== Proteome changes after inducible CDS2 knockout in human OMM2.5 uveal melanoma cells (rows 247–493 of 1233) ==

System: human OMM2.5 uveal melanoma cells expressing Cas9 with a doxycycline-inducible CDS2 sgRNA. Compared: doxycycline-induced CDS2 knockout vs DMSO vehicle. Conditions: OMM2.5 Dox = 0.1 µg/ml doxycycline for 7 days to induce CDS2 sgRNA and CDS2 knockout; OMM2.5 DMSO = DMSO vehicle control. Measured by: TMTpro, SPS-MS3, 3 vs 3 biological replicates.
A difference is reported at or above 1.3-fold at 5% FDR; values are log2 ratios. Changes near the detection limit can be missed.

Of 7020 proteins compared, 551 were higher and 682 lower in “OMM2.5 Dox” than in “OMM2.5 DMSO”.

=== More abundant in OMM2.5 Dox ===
  RNF149 – E3 ubiquitin-protein ligase RNF149	+0.7, 3/3 agree, q=0.003
  GPAT3 – Glycerol-3-phosphate acyltransferase 3	+0.7, 3/3 agree, q=0.008
  ALG2 – Alpha-1,3/1,6-mannosyltransferase ALG2	+0.7, 3/3 agree, q=0.009
  SEC24D – Protein transport protein Sec24D	+0.7, 3/3 agree, q=0.003
  HS6ST2 – Heparan-sulfate 6-O-sulfotransferase 2	+0.7, 3/3 agree, q=0.003
  ATP8A1 – Phospholipid-transporting ATPase IA	+0.7, 3/3 agree, q=0.003
  CLYBL – Citramalyl-CoA lyase, mitochondrial	+0.7, 3/3 agree, q=0.009
  CALCOCO2 – Calcium-binding and coiled-coil domain-containing protein 2	+0.7, 3/3 agree, q=0.004
  HDAC9 – Histone deacetylase 9	+0.7, 3/3 agree, q=0.004
  MANBA – Beta-mannosidase	+0.7, 3/3 agree, q=0.02
  SLC35A4 – SLC35A4 upstream open reading frame protein	+0.7, 3/3 agree, q=0.02
  MROH1 – Maestro heat-like repeat-containing protein family member 1	+0.7, 3/3 agree, q=0.003
  QPRT – Nicotinate-nucleotide pyrophosphorylase [carboxylating]	+0.7, 3/3 agree, q=0.003
  TRPV2 – Transient receptor potential cation channel subfamily V member 2	+0.7, 3/3 agree, q=0.01
  MAGED4 – Melanoma-associated antigen D4	+0.7, 3/3 agree, q=0.002
  RAB1A – Ras-related protein Rab-1A	+0.7, 3/3 agree, q=0.02
  DDRGK1 – DDRGK domain-containing protein 1	+0.7, 3/3 agree, q=0.01
  MVK – Mevalonate kinase	+0.7, 3/3 agree, q=0.01
  SUCO – SUN domain-containing ossification factor	+0.7, 3/3 agree, q=0.002
  AGA – N(4)-(beta-N-acetylglucosaminyl)-L-asparaginase	+0.7, 3/3 agree, q=0.003
  SAR1B – Small COPII coat GTPase SAR1B	+0.7, 3/3 agree, q=0.03
  CLN5 – Bis(monoacylglycero)phosphate synthase CLN5	+0.7, 3/3 agree, q=0.003
  HSPB2 – Heat shock protein beta-2	+0.7, 3/3 agree, q=0.02
  BORCS7 – BLOC-1-related complex subunit 7	+0.7, 3/3 agree, q=0.007
  ACLY – ATP-citrate synthase	+0.7, 3/3 agree, q=0.004
  ABCC10 – ATP-binding cassette sub-family C member 10	+0.7, 3/3 agree, q=0.009
  DBI – Acyl-CoA-binding protein	+0.7, 3/3 agree, q=0.04
  TEX264 – Testis-expressed protein 264	+0.7, 3/3 agree, q=0.008
  CRYAB – Alpha-crystallin B chain	+0.7, 3/3 agree, q=0.008
  HDHD3 – Haloacid dehalogenase-like hydrolase domain-containing protein 3	+0.7, 3/3 agree, q=0.002
  FDXR – NADPH:adrenodoxin oxidoreductase, mitochondrial	+0.7, 3/3 agree, q=0.005
  SCPEP1 – Retinoid-inducible serine carboxypeptidase	+0.7, 3/3 agree, q=0.005
  CKMT1A – Creatine kinase U-type, mitochondrial	+0.7, 3/3 agree, q=0.02
  FUCA1 – Tissue alpha-L-fucosidase	+0.7, 3/3 agree, q=0.02
  COL11A1 – Collagen alpha-1(XI) chain	+0.7, 3/3 agree, q=0.008
  GPNMB – Transmembrane glycoprotein NMB	+0.7, 3/3 agree, q=0.01
  TM9SF1 – Transmembrane 9 superfamily member 1	+0.7, 3/3 agree, q=0.004
  ACSL3 – Fatty acid CoA ligase Acsl3	+0.7, 3/3 agree, q=0.008
  APOO – MICOS complex subunit MIC26	+0.7, 3/3 agree, q=0.003
  AGPAT1 – 1-acyl-sn-glycerol-3-phosphate acyltransferase alpha	+0.7, 3/3 agree, q=0.002
  APH1A – Gamma-secretase subunit APH-1A	+0.7, 3/3 agree, q=0.006
  FAM219B – Protein FAM219B	+0.7, 3/3 agree, q=0.004
  RAB5B – Ras-related protein Rab-5B	+0.7, 3/3 agree, q=0.005
  GCLM – Glutamate--cysteine ligase regulatory subunit	+0.7, 3/3 agree, q=0.006
  ATP6V0A2 – V-type proton ATPase 116 kDa subunit a 2	+0.7, 3/3 agree, q=0.004
  VMA22 – Vacuolar ATPase assembly protein VMA22	+0.7, 3/3 agree, q=0.009
  BAK1 – Bcl-2 homologous antagonist/killer	+0.7, 3/3 agree, q=0.03
  SEC61A1 – Protein transport protein Sec61 subunit alpha isoform 1	+0.7, 3/3 agree, q=0.04
  SEMA4C – Semaphorin-4C	+0.7, 3/3 agree, q=0.003
  SLC25A35 – Solute carrier family 25 member 35	+0.7, 3/3 agree, q=0.002
  YIPF3 – Protein YIPF3	+0.7, 3/3 agree, q=0.005
  NIBAN1 – Protein Niban 1	+0.7, 3/3 agree, q=0.005
  RAB4B – Ras-related protein Rab-4B	+0.7, 3/3 agree, q=0.008
  ACSF2 – Medium-chain acyl-CoA ligase ACSF2, mitochondrial	+0.7, 3/3 agree, q=0.01
  HSD17B7 – 3-keto-steroid reductase/17-beta-hydroxysteroid dehydrogenase 7	+0.6, 3/3 agree, q=0.005
  HSD17B12 – Very-long-chain 3-oxoacyl-CoA reductase	+0.6, 3/3 agree, q=0.004
  HK2 – Hexokinase-2	+0.6, 3/3 agree, q=0.01
  ITPR1 – Inositol 1,4,5-trisphosphate-gated calcium channel ITPR1	+0.6, 3/3 agree, q=0.005
  CNPY2 – Protein canopy homolog 2	+0.6, 3/3 agree, q=0.02
  TIGD2 – Tigger transposable element-derived protein 2	+0.6, 3/3 agree, q=0.04
  S100A16 – Protein S100-A16	+0.6, 3/3 agree, q=0.004
  TMEM14C – Transmembrane protein 14C	+0.6, 3/3 agree, q=0.02
  GOSR2 – Golgi SNAP receptor complex member 2	+0.6, 3/3 agree, q=0.005
  MGST3 – Glutathione S-transferase 3, mitochondrial	+0.6, 3/3 agree, q=0.003
  RETREG2 – Reticulophagy regulator 2	+0.6, 3/3 agree, q=0.005
  SLC30A1 – Proton-coupled zinc antiporter SLC30A1	+0.6, 3/3 agree, q=0.03
  GPR143 – G-protein coupled receptor 143	+0.6, 3/3 agree, q=0.004
  PRCP – Lysosomal Pro-X carboxypeptidase	+0.6, 3/3 agree, q=0.006
  PLTP – Phospholipid transfer protein	+0.6, 3/3 agree, q=0.003
  POR – NADPH--cytochrome P450 reductase	+0.6, 3/3 agree, q=0.02
  HSPA5 – Endoplasmic reticulum chaperone BiP	+0.6, 3/3 agree, q=0.003
  OPLAH – 5-oxoprolinase	+0.6, 3/3 agree, q=0.02
  PSAT1 – Phosphoserine aminotransferase	+0.6, 3/3 agree, q=0.02
  BSDC1 – BSD domain-containing protein 1	+0.6, 3/3 agree, q=0.01
  NSDHL – Sterol-4-alpha-carboxylate 3-dehydrogenase, decarboxylating	+0.6, 3/3 agree, q=0.01
  ANKRD46 – Ankyrin repeat domain-containing protein 46	+0.6, 3/3 agree, q=0.02
  SLC25A1 – Tricarboxylate transport protein, mitochondrial	+0.6, 3/3 agree, q=0.007
  NDRG1 – Protein NDRG1	+0.6, 3/3 agree, q=0.03
  NUDT19 – Acyl-coenzyme A diphosphatase NUDT19	+0.6, 3/3 agree, q=0.005
  RAB18 – Ras-related protein Rab-18	+0.6, 3/3 agree, q=0.005
  RAB43 – Ras-related protein Rab-43	+0.6, 3/3 agree, q=0.01
  MMP14 – Matrix metalloproteinase-14	+0.6, 3/3 agree, q=0.01
  WBP2 – WW domain-binding protein 2	+0.6, 3/3 agree, q=0.02
  LGALS3BP – Galectin-3-binding protein	+0.6, 3/3 agree, q=0.003
  RETSAT – All-trans-retinol 13,14-reductase	+0.6, 3/3 agree, q=0.007
  G6PD – Glucose-6-phosphate 1-dehydrogenase	+0.6, 3/3 agree, q=0.004
  ACSS2 – Acetyl-coenzyme A synthetase, cytoplasmic	+0.6, 3/3 agree, q=0.01
  RAB10 – Ras-related protein Rab-10	+0.6, 3/3 agree, q=0.009
  GALNS – N-acetylgalactosamine-6-sulfatase	+0.6, 3/3 agree, q=0.03
  SAR1A – Small COPII coat GTPase SAR1A	+0.6, 3/3 agree, q=0.02
  FAM114A1 – Protein NOXP20	+0.6, 3/3 agree, q=0.006
  ATP6V0A1 – V-type proton ATPase 116 kDa subunit a 1	+0.6, 3/3 agree, q=0.007
  PAFAH2 – Platelet-activating factor acetylhydrolase 2, cytoplasmic	+0.6, 3/3 agree, q=0.03
  SLC38A2 – Sodium-coupled neutral amino acid symporter 2	+0.6, 3/3 agree, q=0.02
  ARF4 – ADP-ribosylation factor 4	+0.6, 3/3 agree, q=0.005
  HP1BP3 – Heterochromatin protein 1-binding protein 3	+0.6, 3/3 agree, q=0.04
  SACM1L – Phosphatidylinositol-3-phosphatase SAC1	+0.6, 3/3 agree, q=0.004
  DHRS1 – Dehydrogenase/reductase SDR family member 1	+0.6, 3/3 agree, q=0.03
  TMEM167A – Protein kish-A	+0.6, 3/3 agree, q=0.008
  MECR – Enoyl-[acyl-carrier-protein] reductase, mitochondrial	+0.6, 3/3 agree, q=0.03
  ERG28 – Ergosterol biosynthetic protein 28 homolog	+0.6, 3/3 agree, q=0.04
  HSPA13 – Heat shock 70 kDa protein 13	+0.6, 3/3 agree, q=0.03
  DCUN1D3 – DCN1-like protein 3	+0.6, 3/3 agree, q=0.008
  SUMF2 – Inactive C-alpha-formylglycine-generating enzyme 2	+0.6, 3/3 agree, q=0.02
  JAGN1 – Protein jagunal homolog 1	+0.6, 3/3 agree, q=0.003
  DHRS4 – Dehydrogenase/reductase SDR family member 4	+0.6, 3/3 agree, q=0.01
  PGRMC2 – Membrane-associated progesterone receptor component 2	+0.6, 3/3 agree, q=0.03
  SPRYD4 – SPRY domain-containing protein 4	+0.6, 3/3 agree, q=0.006
  ACADSB – Short/branched chain specific acyl-CoA dehydrogenase, mitochondrial	+0.6, 3/3 agree, q=0.01
  ALG11 – GDP-Man:Man(3)GlcNAc(2)-PP-Dol alpha-1,2-mannosyltransferase	+0.6, 3/3 agree, q=0.007
  HMGCL – Hydroxymethylglutaryl-CoA lyase, mitochondrial	+0.6, 3/3 agree, q=0.04
  GGT1 – Glutathione hydrolase 1 proenzyme	+0.6, 3/3 agree, q=0.01
  ISOC2 – Isochorismatase domain-containing protein 2	+0.6, 3/3 agree, q=0.007
  RAB6A – Ras-related protein Rab-6A	+0.6, 3/3 agree, q=0.004
  CCDC90B – Coiled-coil domain-containing protein 90B, mitochondrial	+0.6, 3/3 agree, q=0.02
  LAMA4 – Laminin subunit alpha-4	+0.6, 3/3 agree, q=0.03
  CTSL – Procathepsin L	+0.6, 3/3 agree, q=0.007
  TST – Thiosulfate sulfurtransferase	+0.6, 3/3 agree, q=0.003
  TMEM106B – Transmembrane protein 106B	+0.6, 3/3 agree, q=0.004
  BLZF1 – Golgin-45	+0.6, 3/3 agree, q=0.01
  GPX1 – Glutathione peroxidase 1	+0.6, 3/3 agree, q=0.04
  MAN1B1 – Endoplasmic reticulum mannosyl-oligosaccharide 1,2-alpha-mannosidase	+0.6, 3/3 agree, q=0.003
  TIMM10B – Mitochondrial import inner membrane translocase subunit Tim10 B	+0.6, 3/3 agree, q=0.02

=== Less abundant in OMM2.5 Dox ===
  SMTN – Smoothelin	-1.3, 3/3 agree, q=0.003
  PLA1A – Phospholipase A1 member A	-1.3, 3/3 agree, q=0.005
  SLC16A3 – Monocarboxylate transporter 4	-1.3, 3/3 agree, q=0.01
  CSRP2 – Cysteine and glycine-rich protein 2	-1.3, 3/3 agree, q=0.009
  EIF4H – Eukaryotic translation initiation factor 4H	-1.3, 3/3 agree, q=0.01
  POLA2 – DNA polymerase alpha subunit B	-1.2, 3/3 agree, q=0.002
  SKA1 – SKA complex subunit 1	-1.2, 3/3 agree, q=0.01
  ITGB5 – Integrin beta-5	-1.2, 3/3 agree, q=0.005
  CDK1 – Cyclin-dependent kinase 1	-1.2, 3/3 agree, q=0.008
  NT5C3A – Cytosolic 5'-nucleotidase 3A	-1.2, 3/3 agree, q=0.001
  CEP55 – Centrosomal protein of 55 kDa	-1.2, 3/3 agree, q=0.003
  CIP2A – Protein CIP2A	-1.2, 3/3 agree, q=0.005
  PHLPP1 – PH domain leucine-rich repeat-containing protein phosphatase 1	-1.2, 3/3 agree, q=0.002
  SHCBP1 – SHC SH2 domain-binding protein 1	-1.2, 3/3 agree, q=0.003
  GINS3 – DNA replication complex GINS protein PSF3	-1.2, 3/3 agree, q=0.003
  SESTD1 – SEC14 domain and spectrin repeat-containing protein 1	-1.2, 3/3 agree, q=0.002
  BLMH – Bleomycin hydrolase	-1.2, 3/3 agree, q=0.02
  SGO2 – Shugoshin 2	-1.2, 3/3 agree, q=0.009
  SLBP – Histone RNA hairpin-binding protein	-1.2, 3/3 agree, q=0.01
  PBK – Lymphokine-activated killer T-cell-originated protein kinase	-1.1, 3/3 agree, q=0.006
  CENPO – Centromere protein O	-1.1, 3/3 agree, q=0.02
  PADI2 – Protein-arginine deiminase type-2	-1.1, 3/3 agree, q=0.005
  NCAPG – Condensin complex subunit 3	-1.1, 3/3 agree, q=0.005
  BRIP1 – Fanconi anemia group J protein	-1.1, 3/3 agree, q=0.004
  GINS2 – DNA replication complex GINS protein PSF2	-1.1, 3/3 agree, q=0.02
  CDCA3 – Cell division cycle-associated protein 3	-1.1, 3/3 agree, q=0.009
  ASF1B – Histone chaperone ASF1B	-1.1, 3/3 agree, q=0.01
  USP37 – Ubiquitin carboxyl-terminal hydrolase 37	-1.1, 3/3 agree, q=0.02
  FAM83D – Protein FAM83D	-1.1, 3/3 agree, q=0.003
  SLC19A1 – Reduced folate transporter	-1.1, 3/3 agree, q=0.002
  NCAPD2 – Condensin complex subunit 1	-1.1, 3/3 agree, q=0.005
  ABCC5 – ATP-binding cassette sub-family C member 5	-1.1, 3/3 agree, q=0.003
  USP1 – Ubiquitin carboxyl-terminal hydrolase 1	-1.1, 3/3 agree, q=0.007
  NCAPD3 – Condensin-2 complex subunit D3	-1.1, 3/3 agree, q=0.003
  SKA3 – Spindle and kinetochore-associated protein 3	-1.1, 3/3 agree, q=0.01
  AEBP2 – Zinc finger protein AEBP2	-1.1, 3/3 agree, q=0.006
  SLC43A3 – Equilibrative nucleobase transporter 1	-1.1, 3/3 agree, q=0.01
  ATAD1 – Outer mitochondrial transmembrane helix translocase	-1.1, 3/3 agree, q=0.002
  IQGAP3 – Ras GTPase-activating-like protein IQGAP3	-1.1, 3/3 agree, q=0.005
  POLA1 – DNA polymerase alpha catalytic subunit	-1.1, 3/3 agree, q=0.007
  PASK – PAS domain-containing serine/threonine-protein kinase	-1.1, 3/3 agree, q=0.03
  POLE – DNA polymerase epsilon catalytic subunit A	-1.1, 3/3 agree, q=0.004
  SPPL3 – Signal peptide peptidase-like 3	-1.1, 3/3 agree, q=0.003
  KIF15 – Kinesin-like protein KIF15	-1.1, 3/3 agree, q=0.005
  APOBEC3B – DNA dC->dU-editing enzyme APOBEC-3B	-1.0, 3/3 agree, q=0.002
  PLEKHH1 – Pleckstrin homology domain-containing family H member 1	-1.0, 3/3 agree, q=0.002
  KANK2 – KN motif and ankyrin repeat domain-containing protein 2	-1.0, 3/3 agree, q=0.01
  MMS22L – Protein MMS22-like	-1.0, 3/3 agree, q=0.009
  FAM178B – Protein FAM178B	-1.0, 3/3 agree, q=0.005
  WWP2 – NEDD4-like E3 ubiquitin-protein ligase WWP2	-1.0, 3/3 agree, q=0.03
  PRIM2 – DNA primase large subunit	-1.0, 3/3 agree, q=0.005
  WDHD1 – WD repeat and HMG-box DNA-binding protein 1	-1.0, 3/3 agree, q=0.007
  PEX26 – Peroxisome assembly protein 26	-1.0, 3/3 agree, q=0.03
  FIRRM – FIGNL1-interacting regulator of recombination and mitosis	-1.0, 3/3 agree, q=0.02
  TICRR – Treslin	-1.0, 3/3 agree, q=0.04
  FANCG – Fanconi anemia group G protein	-1.0, 3/3 agree, q=0.003
  HASPIN – Serine/threonine-protein kinase haspin	-1.0, 3/3 agree, q=0.005
  DIAPH3 – Protein diaphanous homolog 3	-1.0, 3/3 agree, q=0.01
  CENPH – Centromere protein H	-1.0, 3/3 agree, q=0.009
  NCAPH – Condensin complex subunit 2	-1.0, 3/3 agree, q=0.005
  PPP3R1 – Calcineurin subunit B type 1	-1.0, 3/3 agree, q=0.004
  HIRIP3 – HIRA-interacting protein 3	-1.0, 3/3 agree, q=0.007
  CENPX – Centromere protein X	-1.0, 3/3 agree, q=0.04
  LIG1 – DNA ligase 1	-1.0, 3/3 agree, q=0.007
  CBX2 – Chromobox protein homolog 2	-1.0, 3/3 agree, q=0.003
  ASB6 – Ankyrin repeat and SOCS box protein 6	-1.0, 3/3 agree, q=0.001
  CENPE – Centromere-associated protein E	-1.0, 3/3 agree, q=0.004
  GPRC5B – G-protein coupled receptor family C group 5 member B	-1.0, 3/3 agree, q=0.002
  SNUPN – Snurportin-1	-1.0, 3/3 agree, q=0.02
  RELL1 – RELT-like protein 1	-1.0, 3/3 agree, q=0.002
  NAV2 – Neuron navigator 2	-1.0, 3/3 agree, q=0.02
  UBR7 – Putative E3 ubiquitin-protein ligase UBR7	-1.0, 3/3 agree, q=0.02
  RMI1 – RecQ-mediated genome instability protein 1	-0.9, 3/3 agree, q=0.002
  TBC1D7 – TBC1 domain family member 7	-0.9, 3/3 agree, q=0.008
  PXMP4 – Peroxisomal membrane protein 4	-0.9, 3/3 agree, q=0.005
  LRRK2 – Leucine-rich repeat serine/threonine-protein kinase 2	-0.9, 3/3 agree, q=0.02
  UCK1 – Uridine-cytidine kinase 1	-0.9, 3/3 agree, q=0.004
  CYTH3 – Cytohesin-3	-0.9, 3/3 agree, q=0.005
  TOPBP1 – DNA topoisomerase 2-binding protein 1	-0.9, 3/3 agree, q=0.007
  POLD3 – DNA polymerase delta subunit 3	-0.9, 3/3 agree, q=0.004
  ARAP3 – Arf-GAP with Rho-GAP domain, ANK repeat and PH domain-containing protein 3	-0.9, 3/3 agree, q=0.03
  RAD51C – DNA repair protein RAD51 homolog 3	-0.9, 3/3 agree, q=0.02
  PSRC1 – Proline/serine-rich coiled-coil protein 1	-0.9, 3/3 agree, q=0.009
  SMC2 – Structural maintenance of chromosomes protein 2	-0.9, 3/3 agree, q=0.01
  MTBP – Mdm2-binding protein	-0.9, 3/3 agree, q=0.02
  MTCH1 – Mitochondrial carrier homolog 1	-0.9, 3/3 agree, q=0.006
  FBLN1 – Fibulin-1	-0.9, 3/3 agree, q=0.01
  C1orf21 – Uncharacterized protein C1orf21	-0.9, 3/3 agree, q=0.007
  ZNF703 – Zinc finger protein 703	-0.9, 3/3 agree, q=0.003
  DNMT1 – DNA (cytosine-5)-methyltransferase 1	-0.9, 3/3 agree, q=0.003
  CENPP – Centromere protein P	-0.9, 3/3 agree, q=0.02
  KPNA2 – Importin subunit alpha-1	-0.9, 3/3 agree, q=0.002
  NRGN – Neurogranin	-0.9, 3/3 agree, q=0.01
  PEG10 – Retrotransposon-derived protein PEG10	-0.9, 3/3 agree, q=0.004
  NSD2 – Histone-lysine N-methyltransferase NSD2	-0.9, 3/3 agree, q=0.006
  SMC4 – Structural maintenance of chromosomes protein 4	-0.9, 3/3 agree, q=0.009
  POLD2 – DNA polymerase delta subunit 2	-0.9, 3/3 agree, q=0.004
  SLC24A5 – Sodium/potassium/calcium exchanger 5	-0.9, 3/3 agree, q=0.002
  BLM – RecQ-like DNA helicase BLM	-0.9, 3/3 agree, q=0.01
  GPRIN3 – G protein-regulated inducer of neurite outgrowth 3	-0.9, 3/3 agree, q=0.04
  CIT – Citron Rho-interacting kinase	-0.9, 3/3 agree, q=0.007
  MYH7 – Myosin-7	-0.9, 3/3 agree, q=0.002
  HAT1 – Histone acetyltransferase type B catalytic subunit	-0.9, 3/3 agree, q=0.004
  ESYT1 – Extended synaptotagmin-1	-0.9, 3/3 agree, q=0.005
  MSH6 – DNA mismatch repair protein Msh6	-0.9, 3/3 agree, q=0.009
  CPNE2 – Copine-2	-0.9, 3/3 agree, q=0.01
  ERCC6L – DNA excision repair protein ERCC-6-like	-0.9, 3/3 agree, q=0.009
  CDC7 – Cell division cycle 7-related protein kinase	-0.8, 3/3 agree, q=0.009
  POLD1 – DNA polymerase delta catalytic subunit	-0.8, 3/3 agree, q=0.008
  KDM3A – Lysine-specific demethylase 3A	-0.8, 3/3 agree, q=0.004
  PROS1 – Vitamin K-dependent protein S	-0.8, 3/3 agree, q=0.02
  RFWD3 – E3 ubiquitin-protein ligase RFWD3	-0.8, 3/3 agree, q=0.02
  SMURF1 – E3 ubiquitin-protein ligase SMURF1	-0.8, 3/3 agree, q=0.02
  HSF2 – Heat shock factor protein 2	-0.8, 3/3 agree, q=0.01
  NARF – Nuclear prelamin A recognition factor	-0.8, 3/3 agree, q=0.005
  TNS2 – Tensin-2	-0.8, 3/3 agree, q=0.01
  TBX2 – T-box transcription factor TBX2	-0.8, 3/3 agree, q=0.02
  ARMCX3 – Armadillo repeat-containing X-linked protein 3	-0.8, 3/3 agree, q=0.002
  SORL1 – Sortilin-related receptor	-0.8, 3/3 agree, q=0.01
  AMACR – Alpha-methylacyl-CoA racemase	-0.8, 3/3 agree, q=0.003
  FKBP8 – Peptidyl-prolyl cis-trans isomerase FKBP8	-0.8, 3/3 agree, q=0.004
  MAP3K2 – Mitogen-activated protein kinase kinase kinase 2	-0.8, 3/3 agree, q=0.04
  FADS1 – Acyl-CoA (8-3)-desaturase	-0.8, 3/3 agree, q=0.002
  NEK7 – Serine/threonine-protein kinase Nek7	-0.8, 3/3 agree, q=0.003